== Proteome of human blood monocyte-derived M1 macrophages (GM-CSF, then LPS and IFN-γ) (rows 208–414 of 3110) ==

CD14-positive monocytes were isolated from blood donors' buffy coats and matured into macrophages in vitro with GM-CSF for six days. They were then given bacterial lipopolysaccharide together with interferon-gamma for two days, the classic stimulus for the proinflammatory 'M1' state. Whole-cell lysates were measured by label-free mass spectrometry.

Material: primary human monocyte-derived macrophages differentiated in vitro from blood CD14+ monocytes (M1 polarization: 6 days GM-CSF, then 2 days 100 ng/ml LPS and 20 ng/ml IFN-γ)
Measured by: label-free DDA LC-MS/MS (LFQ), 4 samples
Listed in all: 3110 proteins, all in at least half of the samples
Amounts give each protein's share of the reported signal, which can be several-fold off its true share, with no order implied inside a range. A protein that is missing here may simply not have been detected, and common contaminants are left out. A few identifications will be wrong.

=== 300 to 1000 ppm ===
ACAA2 (3-ketoacyl-CoA thiolase, mitochondrial)
ACAT2 (Acetyl-CoA acetyltransferase, cytosolic)
ACO2 (Aconitate hydratase, mitochondrial)
ACSL1 (Long-chain-fatty-acid--CoA ligase 1)
ACSL4 (Long-chain-fatty-acid--CoA ligase 4)
AIF1 (Allograft inflammatory factor 1)
ALDH2 (Aldehyde dehydrogenase, mitochondrial)
ALOX5AP (Arachidonate 5-lipoxygenase-activating protein)
ALYREF (THO complex subunit 4)
ANKRD22 (Ankyrin repeat domain-containing protein 22)
ANPEP (Aminopeptidase N)
ANXA6 (Annexin A6)
APOBR (Apolipoprotein B receptor)
APOL2 (Apolipoprotein L2)
ARF5 (ADP-ribosylation factor 5)
ARHGDIA (Rho GDP-dissociation inhibitor 1)
ARPC3 (Actin-related protein 2/3 complex subunit 3)
ATP1A1 (Sodium/potassium-transporting ATPase subunit alpha-1)
ATP2A2 (Sarcoplasmic/endoplasmic reticulum calcium ATPase 2)
ATP5F1C (ATP synthase F(1) complex subunit gamma, mitochondrial)
ATP5MF (ATP synthase F(0) complex subunit f, mitochondrial)
ATP5MK (ATP synthase F(0) complex subunit k, mitochondrial)
ATP5PB (ATP synthase peripheral stalk subunit b, mitochondrial)
ATP5PO (ATP synthase peripheral stalk subunit OSCP, mitochondrial)
ATP6V0D1 (V-type proton ATPase subunit d 1)
ATP6V1E1 (V-type proton ATPase subunit E 1)
ATP6V1H (V-type proton ATPase subunit H)
BASP1 (Brain acid soluble protein 1)
C1QBP (Complement component 1 Q subcomponent-binding protein, mitochondrial)
CAPZA2 (F-actin-capping protein subunit alpha-2)
CAT (Catalase)
CD74 (HLA class II histocompatibility antigen gamma chain)
CNDP2 (Cytosolic non-specific dipeptidase)
CORO1A (Coronin-1A)
CORO1C (Coronin-1C)
CREG1 (Protein CREG1)
CTSS (Cathepsin S)
CTSZ (Cathepsin Z)
CYB5R3 (NADH-cytochrome b5 reductase 3)
CYCS (Cytochrome c)
CYRIB (CYFIP-related Rac1 interactor B)
DDOST (Dolichyl-diphosphooligosaccharide--protein glycosyltransferase 48 kDa subunit)
DPYSL2 (Dihydropyrimidinase-related protein 2)
DYNC1I2 (Cytoplasmic dynein 1 intermediate chain 2)
EEF1G (Elongation factor 1-gamma)
EFHD2 (EF-hand domain-containing protein D2)
EIF4A1 (Eukaryotic initiation factor 4A-I)
EIF5A/EIF5AL1/EIF5A2 (Eukaryotic translation initiation factor 5A-1)
ERAP1 (Endoplasmic reticulum aminopeptidase 1)
ERO1A (ERO1-like protein alpha)
ERP44 (Endoplasmic reticulum resident protein 44)
FABP5 (Fatty acid-binding protein 5)
FCER1G (High affinity immunoglobulin epsilon receptor subunit gamma)
FERMT3 (Fermitin family homolog 3)
FH (Fumarate hydratase, mitochondrial)
G6PD (Glucose-6-phosphate 1-dehydrogenase)
GANAB (Neutral alpha-glucosidase AB)
GLIPR2 (Golgi-associated plant pathogenesis-related protein 1)
GLUD1/GLUD2 (Glutamate dehydrogenase 1, mitochondrial)
GM2A (Ganglioside GM2 activator)
GNB1 (Guanine nucleotide-binding protein G(I)/G(S)/G(T) subunit beta-1)
GPD2 (Glycerol-3-phosphate dehydrogenase, mitochondrial)
GRN (Progranulin)
GSR (Glutathione reductase, mitochondrial)
GSTK1 (Glutathione S-transferase kappa 1)
GSTO1 (Glutathione S-transferase omega-1)
H2AZ2/H2AZ1 (Histone H2A.V)
HADHB (Trifunctional enzyme subunit beta, mitochondrial)
HCLS1 (Hematopoietic lineage cell-specific protein)
HLA-B (HLA class I histocompatibility antigen, B alpha chain)
HLA-DQB1 (HLA class II histocompatibility antigen, DQ beta 1 chain)
HM13 (Signal peptide peptidase)
HNRNPD (Heterogeneous nuclear ribonucleoprotein D0)
HNRNPH1 (Heterogeneous nuclear ribonucleoprotein H)
HNRNPM (Heterogeneous nuclear ribonucleoprotein M)
HSD11B1 (11-beta-hydroxysteroid dehydrogenase 1)
HSD17B12 (Very-long-chain 3-oxoacyl-CoA reductase)
HSP90AB4P (Putative heat shock protein HSP 90-beta 4)
HYOU1 (Hypoxia up-regulated protein 1)
IARS1 (Isoleucine--tRNA ligase, cytoplasmic)
IL4I1 (L-amino-acid oxidase)
ILF2 (Interleukin enhancer-binding factor 2)
IQGAP2 (Ras GTPase-activating-like protein IQGAP2)
ITGAX (Integrin alpha-X)
ITGB5 (Integrin beta-5)
KCTD12 (BTB/POZ domain-containing protein KCTD12)
KPNB1 (Importin subunit beta-1)
KYNU (Kynureninase)
LACTB (Serine beta-lactamase-like protein LACTB, mitochondrial)
LAMP2 (Lysosome-associated membrane glycoprotein 2)
LDHB (L-lactate dehydrogenase B chain)
LGALS1 (Galectin-1)
LGALS3 (Galectin-3)
LGALS9 (Galectin-9)
LMNA (Prelamin-A/C)
LMNB1 (Lamin-B1)
LONP1 (Lon protease homolog, mitochondrial)
LRPPRC (Leucine-rich PPR motif-containing protein, mitochondrial)
LRRC59 (Leucine-rich repeat-containing protein 59)
LTA4H (Leukotriene A-4 hydrolase)
MDH1 (Malate dehydrogenase, cytoplasmic)
ME2 (NAD-dependent malic enzyme, mitochondrial)
MIF (Macrophage migration inhibitory factor)
MNDA (Myeloid cell nuclear differentiation antigen)
MPDU1 (Mannose-P-dolichol utilization defect 1 protein)
MVP (Major vault protein)
MYO1C (Unconventional myosin-Ic)
MYOF (Myoferlin)
NAGK (N-acetyl-D-glucosamine kinase)
NAMPT (Nicotinamide phosphoribosyltransferase)
NCL (Nucleolin)
NIBAN1 (Protein Niban 1)
NNT (NAD(P) transhydrogenase, mitochondrial)
NPC2 (NPC intracellular cholesterol transporter 2)
OAS2 (2'-5'-oligoadenylate synthase 2)
PCK2 (Phosphoenolpyruvate carboxykinase [GTP], mitochondrial)
PHB1 (Prohibitin 1)
PHB2 (Prohibitin-2)
PLEC (Plectin)
PPA1 (Inorganic pyrophosphatase)
PPP1CA (Serine/threonine-protein phosphatase PP1-alpha catalytic subunit)
PRDX6 (Peroxiredoxin-6)
PSMA7 (Proteasome subunit alpha type-7)
PSME1 (Proteasome activator complex subunit 1)
PSME2 (Proteasome activator complex subunit 2)
PTBP1 (Polypyrimidine tract-binding protein 1)
PTPN1 (Tyrosine-protein phosphatase non-receptor type 1)
PTPRC (Receptor-type tyrosine-protein phosphatase C)
RAB11B (Ras-related protein Rab-11B)
RAB14 (Ras-related protein Rab-14)
RAB5C (Ras-related protein Rab-5C)
RAC1/RAC3 (Ras-related C3 botulinum toxin substrate 1)
RAP1A (Ras-related protein Rap-1A)
REEP5 (Receptor expression-enhancing protein 5)
RPL10A (Large ribosomal subunit protein uL1)
RPL11 (Large ribosomal subunit protein uL5)
RPL12 (Large ribosomal subunit protein uL11)
RPL13 (Large ribosomal subunit protein eL13)
RPL15 (Large ribosomal subunit protein eL15)
RPL17 (Large ribosomal subunit protein uL22)
RPL18 (Large ribosomal subunit protein eL18)
RPL19 (Large ribosomal subunit protein eL19)
RPL27 (Large ribosomal subunit protein eL27)
RPL27A (Large ribosomal subunit protein uL15)
RPL29 (Large ribosomal subunit protein eL29)
RPL3 (Large ribosomal subunit protein uL3)
RPL30 (Large ribosomal subunit protein eL30)
RPL35 (Large ribosomal subunit protein uL29)
RPL4 (Large ribosomal subunit protein uL4)
RPL6 (Large ribosomal subunit protein eL6)
RPL7 (Large ribosomal subunit protein uL30)
RPL7A (Large ribosomal subunit protein eL8)
RPL8 (Large ribosomal subunit protein uL2)
RPL9 (Large ribosomal subunit protein uL6)
RPS13 (Small ribosomal subunit protein uS15)
RPS16 (Small ribosomal subunit protein uS9)
RPS2 (Small ribosomal subunit protein uS5)
RPS20 (Small ribosomal subunit protein uS10)
RPS24 (Small ribosomal subunit protein eS24)
RPS25 (Small ribosomal subunit protein eS25)
RPS26/RPS26P11 (Small ribosomal subunit protein eS26)
RPS3 (Small ribosomal subunit protein uS3)
RPS3A (Small ribosomal subunit protein eS1)
RPS4X (Small ribosomal subunit protein eS4, X isoform)
RPS5 (Small ribosomal subunit protein uS7)
RPS6 (Small ribosomal subunit protein eS6)
RPS8 (Small ribosomal subunit protein eS8)
RPS9 (Small ribosomal subunit protein uS4)
RPSA (Small ribosomal subunit protein uS2)
RTN1 (Reticulon-1)
S100A10 (Protein S100-A10)
SCAMP2 (Secretory carrier-associated membrane protein 2)
SEC22B (Vesicle-trafficking protein SEC22b)
SERPINB9 (Serpin B9)
SH3BGRL3 (SH3 domain-binding glutamic acid-rich-like protein 3)
SLC25A24 (Mitochondrial adenyl nucleotide antiporter SLC25A24)
SPN (Leukosialin)
SRSF7 (Serine/arginine-rich splicing factor 7)
SSR4 (Translocon-associated protein subunit delta)
STAT1 (Signal transducer and activator of transcription 1-alpha/beta)
STOM (Stomatin)
TAGLN2 (Transgelin-2)
TAP2 (Antigen peptide transporter 2)
TLN1 (Talin-1)
TMED10 (Transmembrane emp24 domain-containing protein 10)
TMED9 (Transmembrane emp24 domain-containing protein 9)
TMEM33 (Transmembrane protein 33)
TMEM43 (Transmembrane protein 43)
TSPO (Translocator protein)
TUBB2A (Tubulin beta-2A chain)
TUBB6 (Tubulin beta-6 chain)
TUFM (Elongation factor Tu, mitochondrial)
TXNRD1 (Thioredoxin reductase 1, cytoplasmic)
TYMP (Thymidine phosphorylase)
UBA1 (Ubiquitin-like modifier-activating enzyme 1)
UGP2 (UTP--glucose-1-phosphate uridylyltransferase)
UQCRC2 (Cytochrome b-c1 complex subunit 2, mitochondrial)
VAPA (Vesicle-associated membrane protein-associated protein A)
VAT1 (Synaptic vesicle membrane protein VAT-1 homolog)
VDAC3 (Non-selective voltage-gated ion channel VDAC3)
VPS16 (Vacuolar protein sorting-associated protein 16 homolog)
WDR1 (WD repeat-containing protein 1)
XRCC6 (X-ray repair cross-complementing protein 6)
YBX1 (Y-box-binding protein 1)
YWHAB (14-3-3 protein beta/alpha)
YWHAG (14-3-3 protein gamma)
YWHAH (14-3-3 protein eta)